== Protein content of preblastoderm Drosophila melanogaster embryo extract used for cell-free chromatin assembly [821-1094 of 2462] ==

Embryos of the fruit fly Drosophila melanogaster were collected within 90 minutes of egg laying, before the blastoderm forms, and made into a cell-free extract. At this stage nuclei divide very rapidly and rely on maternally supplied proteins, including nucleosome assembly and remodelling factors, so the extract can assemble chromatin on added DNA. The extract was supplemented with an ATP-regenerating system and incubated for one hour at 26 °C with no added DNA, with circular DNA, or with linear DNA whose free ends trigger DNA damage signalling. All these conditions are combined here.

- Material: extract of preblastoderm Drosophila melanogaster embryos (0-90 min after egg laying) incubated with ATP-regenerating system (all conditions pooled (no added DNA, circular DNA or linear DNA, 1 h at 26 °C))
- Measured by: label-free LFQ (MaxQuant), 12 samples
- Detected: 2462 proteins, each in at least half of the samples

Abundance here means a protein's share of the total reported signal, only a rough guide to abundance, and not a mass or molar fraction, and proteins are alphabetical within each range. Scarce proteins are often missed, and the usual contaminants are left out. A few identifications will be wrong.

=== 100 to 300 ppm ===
gene_name,accession,description
Acf-PA,FBpp0085204,
AdenoK-PC,FBpp0312149,
Adi1,Q6AWN0,Acireductone dioxygenase
ais,Q9VVK8,Probable ATP-dependent RNA helicase DDX52
AP-2alpha,P91926,AP-2 complex subunit alpha
Arpc1-PA,FBpp0080147,
ATPsynbeta,Q05825,"ATP synthase subunit beta, mitochondrial"
Atx2,Q8SWR8,Ataxin-2 homolog
aurA-PA,FBpp0081957,
brm,P25439,ATP-dependent helicase brm
Ccs-PB,FBpp0290166,
CG10347-PA,FBpp0073440,
CG10418-PA,FBpp0075686,
CG11134,Q9VY93,Probable methylthioribulose-1-phosphate dehydratase
CG12096,Q9VYG1,26S proteasome non-ATPase regulatory subunit 5
CG14480-PB,FBpp0293275,
CG1578-PC,FBpp0311370,
CG1598,Q7JWD3,ATPase ASNA1 homolog
CG17202,Q9VG76,c-Myc-binding protein homolog
CG17765-PA,FBpp0087367,
CG33672-PA,FBpp0086996,
CG3511-PB,FBpp0310092,
CG3909-PA,FBpp0081650,
CG4210-PA,FBpp0082508,
CG5214-PA,FBpp0081834,
CG6073,Q9VBG6,Protein HGH1 homolog
CG6693,Q9VGR7,J domain-containing protein CG6693
CG6950-PD,FBpp0081996,
CG8132-PA,FBpp0081507,
CG8892-PE,FBpp0303670,
CG9132,Q9VXB0,NECAP-like protein CG9132
CG9643-PB,FBpp0310348,
CIAPIN1,Q9V3Y2,Anamorsin homolog
Cpsf73,Q9VE51,Cleavage and polyadenylation specificity factor 73
Crk,Q9XYM0,Adapter molecule Crk
Cul3-PE,FBpp0291368,
Cys,P23779,Cystatin-like protein
Ddx1,Q9VNV3,ATP-dependent RNA helicase Ddx1
eIF2Bepsilon-PB,FBpp0089217,
eIF3g1,Q9W4X7,Eukaryotic translation initiation factor 3 subunit G-1
Elp3,Q9VQZ6,Elongator complex protein 3
Fmr1,Q9NFU0,Fragile X messenger ribonucleoprotein 1 homolog
for,Q03043,"cGMP-dependent protein kinase, isozyme 2 forms cD4/T1/T3A/T3B"
fry-PF,FBpp0297351,
G6pd,P12646,Glucose-6-phosphate 1-dehydrogenase
Ge-1,Q9VKK1,Enhancer of mRNA-decapping protein 4 homolog
Grip84,Q9XYP7,Gamma-tubulin complex component 2 homolog
Hcf,Q9V4C8,Host cell factor
Herc4-PA,FBpp0072564,
hyd,P51592,E3 ubiquitin-protein ligase hyd
IM33-PB,FBpp0311679,
IntS11,Q9VAH9,Integrator complex subunit 11
lva,Q8MSS1,Protein lava lamp
mAcon1-PF,FBpp0312178,
Mal-B2-PA,FBpp0079860,
mst,O01939,Protein misato
Mtr4-PA,FBpp0080319,
nclb,A1Z8D0,Periodic tryptophan protein 1 homolog
nesd,Q9VIP0,Protein nessun dorma
Nipped-A,Q8I8U7,Transcription-associated protein 1
Non2-PA,FBpp0072839,
Nubp1,Q9VJI9,Cytosolic Fe-S cluster assembly factor Nubp1 homolog
Nup153,Q9VXE6,Nuclear pore complex protein Nup153
Nup37,Q9VBU8,Nucleoporin Nup37
Nup58,Q9VDV3,Nuclear pore complex protein Nup58
Nup93-2-PA,FBpp0082467,
Obp19c-PC,FBpp0309320,
Obp99a,Q9VAJ4,General odorant-binding protein 99a
Pfdn1-PB,FBpp0309825,
Pgm2a-PA,FBpp0087711,
Pih1D1-PA,FBpp0088847,
Pka-C1,P12370,cAMP-dependent protein kinase catalytic subunit 1
PpV,Q27884,Serine/threonine-protein phosphatase 6 catalytic subunit
Prim1,Q24317,DNA primase small subunit
Rab5,Q9V3I2,Ras-related protein Rab5
RanBPM,Q4Z8K6,Ran-binding proteins 9/10 homolog
RecQ4-PA,FBpp0076452,
Ripalpha,Q9VL31,RIP-like protein
Rme-8-PB,FBpp0308461,
Rnp4F,Q9W4D2,RNA-binding protein 4F
Rok-PD,FBpp0309139,
Rpb8-PA,FBpp0078086,
RpL10Ab,Q9VTP4,Large ribosomal subunit protein uL1
RpL23,P48159,Large ribosomal subunit protein uL14
RpL23A-PA,FBpp0072687,
RpL28,Q9VZS5,Large ribosomal subunit protein eL28
RpL5,Q9W5R8,Large ribosomal subunit protein uL18
RpS15-PA,FBpp0086269,
RpS23,Q8T3U2,Small ribosomal subunit protein uS12
RpS28b,Q9W334,Small ribosomal subunit protein eS28
RpS5b,Q9VFE4,Small ribosomal subunit protein uS7B
Sar1-PE,FBpp0089284,
Sec24AB-PC,FBpp0308497,
Sf3b1-PB,FBpp0304617,
SH3PX1-PA,FBpp0076142,
SmD2,Q9VI10,Probable small nuclear ribonucleoprotein Sm D2
SmD3,O44437,Small nuclear ribonucleoprotein Sm D3
Spn42Da-PA,FBpp0085524,
Srp54k-PA,FBpp0076872,
Su(var)2-HP2-PA,FBpp0086630,
Swip-1,Q9VJ26,EF-hand domain-containing protein D2 homolog
swm,Q9VIV2,Zinc finger protein swm
Sym,Q8MSU4,Symplekin
Synj-PC,FBpp0300559,
Trxr2,Q9VNT5,"Thioredoxin reductase 2, mitochondrial"
tsu,Q9V535,RNA-binding protein 8A
Ubc6,P25153,Ubiquitin-conjugating enzyme E2-17 kDa
Uck,Q9VC99,Uridine-cytidine kinase
Usp47,Q24574,Ubiquitin carboxyl-terminal hydrolase 47
Vha13,Q9XZH6,V-type proton ATPase subunit G
vig2-PD,FBpp0112266,
Vps13,A1Z713,Intermembrane lipid transfer protein Vps13
woc-PE,FBpp0306779,
Ykt6-PA,FBpp0071049,
yps-PA,FBpp0075759,

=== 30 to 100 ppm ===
gene_name,accession,protein
Act42A,P02572,Actin-42A
Aldh-PB,FBpp0304847,
Ankrd49,Q9V3Y0,Ankyrin repeat domain-containing protein 49
aPKC,A1Z9X0,Atypical protein kinase C
Arp2,P45888,Actin-related protein 2
Arpc5-PB,FBpp0307163,
AsnS-PA,FBpp0089009,
AspRS-m-PC,FBpp0304013,
Atox1-PA,FBpp0078080,
Bap60,Q9VYG2,Brahma-associated protein of 60 kDa
BigH1-PA,FBpp0082428,
bnb,P29746,Protein bangles and beads
Brat1,Q9VDE8,Integrator complex assembly factor Brat1
btz-PC,FBpp0303117,
Caf1-105-PA,FBpp0087402,
Calr,P29413,Calreticulin
CanA-14F,Q9VXF1,Serine/threonine-protein phosphatase 2B catalytic subunit 3
Cap-D2-PA,FBpp0084818,
Capr,Q9I7D3,Caprin homolog
cathD-PC,FBpp0402840,
Cdc16-PA,FBpp0083769,
cdi-PA,FBpp0083130,
Cdk7-PA,FBpp0070723,
CG11164-PB,FBpp0309343,
CG11267-PA,FBpp0075609,
CG11474-PC,FBpp0292778,
CG13364,Q9XZS3,Translation machinery-associated protein 7 homolog
CG13926,Q9W0C7,Protein OPI10 homolog
CG14894-PB,FBpp0307945,
CG17514-PA,FBpp0112471,
CG18067-PB,FBpp0311847,
CG2021-PA,FBpp0072674,
CG30349-PA,FBpp0087731,
CG30496-PA,FBpp0088000,
CG3223-PA,FBpp0081281,
CG33090,Q7KT91,Non-lysosomal glucosylceramidase
CG33671-PB,FBpp0305315,
CG3704-PA,FBpp0070181,
CG3808-PA,FBpp0074808,
CG42232-PB,FBpp0288574,
CG6153,Q9VK68,PITH domain-containing protein CG6153
CG6418-PB,FBpp0076003,
CG6617-PA,FBpp0074386,
CG6664-PB,FBpp0075055,
CG6724,Q9VKQ3,Ribosome biogenesis protein WDR12 homolog
CG7656-PF,FBpp0304405,
CG7997-PA,FBpp0086316,
CG8001-PD,FBpp0306199,
CG8777-PA,FBpp0087646,
CG9344-PA,FBpp0071449,
CG9485-PF,FBpp0302010,
CG9588,Q9VFS8,26S proteasome non-ATPase regulatory subunit 9
Chd64-PB,FBpp0073126,
Cks30A,Q24152,Cyclin-dependent kinases regulatory subunit
cm-PB,FBpp0304594,
cmtr2,Q9UAS6,Cap-specific mRNA (nucleoside-2'-O-)-methyltransferase 2
Cp36,P07182,Chorion protein S36
Cpsf100,Q9V3D6,Probable cleavage and polyadenylation specificity factor subunit 2
Cpsf5-PB,FBpp0076184,
ctp/Cdlc2,Q24117,"Dynein light chain 1, cytoplasmic"
Cul5-PA,FBpp0084786,
Dcp-1,O02002,Caspase-1
Dcr-2,A1ZAW0,Endoribonuclease Dcr-2
dgt2,Q9VKD6,Augmin complex subunit dgt2
dgt3,Q9W2P0,Augmin complex subunit dgt3
dgt5,Q7K4B4,Augmin complex subunit dgt5
Drep2-PC,FBpp0293338,
Drice,O01382,Caspase drICE
dup-PB,FBpp0309018,
Echs1-PB,FBpp0086770,
egl-PC,FBpp0309937,
Elp1,Q9VGK7,Elongator complex protein 1
Epg5,Q9VE34,Ectopic P granules protein 5 homolog
fax,Q95RI5,Failed axon connections
fbp-PD,FBpp0310400,
FBpp0084876,FBpp0084876,
FBpp0111848,FBpp0111848,
Fcp1-PB,FBpp0310097,
Fer1HCH,Q7KRU8,Ferritin heavy chain
Galk-PD,FBpp0292326,
Gel,Q07171,Gelsolin
Gga-PB,FBpp0071298,
Gmer,Q9W1X8,Probable GDP-L-fucose synthase
Gp93-PA,FBpp0084623,
Grx1-PC,FBpp0300970,
GstO2-PA,FBpp0076378,
Hsc70-5,P29845,Heat shock 70 kDa protein cognate 5
Imp-PA,FBpp0073276,
Impbeta11-PA,FBpp0086416,
krz-PB,FBpp0293792,
l(1)G0196,Q9VR59,Inositol hexakisphosphate and diphosphoinositol-pentakisphosphate kinase
l(2)09851-PB,FBpp0307248,
LSm1-PA,FBpp0071553,
LSm7-PC,FBpp0310328,
Map60-PA,FBpp0087613,
mtd-PN,FBpp0099569,
mud-PI,FBpp0300647,
mus101-PA,FBpp0073648,
Nadsyn,Q9VYA0,Glutamine-dependent NAD(+) synthetase
Naxd,Q9VVW8,ATP-dependent (S)-NAD(P)H-hydrate dehydratase
Naxe,Q9W2Y3,NAD(P)H-hydrate epimerase
ncd,P20480,Protein claret segregational
nero,Q9V9U4,Deoxyhypusine hydroxylase
Nulp1-PC,FBpp0306682,
Nup188,A0A0B4K859,Nucleoporin Nup188
Nup54,Q9V6B9,Probable nucleoporin Nup54
Nup93-1,Q9XZ06,Nuclear pore complex protein Nup93-1
Obp99c-PA,FBpp0084829,
par-6-PB,FBpp0074230,
Parg,O46043,Poly(ADP-ribose) glycohydrolase
PCID2,Q9VTL1,PCI domain-containing protein 2 homolog
PDCD-5-PA,FBpp0075238,
Pect-PE,FBpp0306793,
Pfdn4,Q9VRL3,Probable prefoldin subunit 4
PhLP3,Q9VGV8,Phosducin-like protein 3
PolD3,Q9Y118,DNA polymerase delta subunit 3
Prp19-PA,FBpp0085902,
Prp39,Q7KRW8,Pre-mRNA-processing factor 39
pzg-PB,FBpp0304178,
Rab7,O76742,Ras-related protein Rab7
Ranbp16,Q9GQN0,Ran-binding protein 16
Rcc1,P25171,Regulator of chromosome condensation
regucalcin-PB,FBpp0073421,
Rho1,P48148,Ras-like GTP-binding protein Rho1
ric8a,Q9W358,Chaperone Ric-8
robl-PA,FBpp0086076,
RpL11,P46222,Large ribosomal subunit protein uL5
RpL12-PB,FBpp0072085,
RpL18,Q9VS34,Large ribosomal subunit protein eL18
RpL18A,P41093,Large ribosomal subunit protein eL20
RpL22,P50887,Large ribosomal subunit protein eL22
RpL27A,P41092,Large ribosomal subunit protein uL15
RpL8,Q9V3G1,Large ribosomal subunit protein uL2
RpS20,P55828,Small ribosomal subunit protein uS10
RpS24-PA,FBpp0071846,
Sap47,Q960T2,Synapse-associated protein of 47 kDa
shtd-PA,FBpp0073893,
slmb-PC,FBpp0306059,
SmD1,Q9VU02,Probable small nuclear ribonucleoprotein Sm D1
SmydA-1-PA,FBpp0086665,
Snr1-PA,FBpp0078331,
SNRPG,Q9VXE0,Probable small nuclear ribonucleoprotein G
spg-PH,FBpp0307742,
Spt5,Q9V460,Transcription elongation factor SPT5
strat,Q9VLP3,Guanine nucleotide exchange factor MSS4 homolog
STUB1-PA,FBpp0079617,
sxc-PC,FBpp0085422,
Synd-PB,FBpp0083373,
Tbce,A1Z6J5,Tubulin-specific chaperone E
Tep2-PB,FBpp0079134,
TfIIS,P20232,Transcription elongation factor S-II
tho2-PC,FBpp0306851,
Top2,P15348,DNA topoisomerase 2
tyf-PN,FBpp0311757,
UbcE2H-PB,FBpp0071069,
Vps60,Q9VVI9,Charged multivesicular body protein 5
Vta1-PA,FBpp0072691,
Wdfy2-PB,FBpp0293060,
zetaCOP-PA,FBpp0075111,